# kyat3.2 (Kynurenine--oxoglutarate transaminase 3), Danio rerio [A0A8M2BG14]

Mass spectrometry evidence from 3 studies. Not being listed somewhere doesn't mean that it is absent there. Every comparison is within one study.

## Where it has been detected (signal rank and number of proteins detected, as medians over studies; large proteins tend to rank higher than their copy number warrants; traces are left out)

• liver	no. 1300 of 5200 (1 study)
• PAC2 cells	no. 2300 of 6400 (1 study)
• larva	no. 2500 of 6000 (1 study)

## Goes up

• zebrafish PAC2 embryonic cell line cultured cells; day 28 (late stationary phase) vs day 4 (early exponential phase): 1.6-fold (n=3)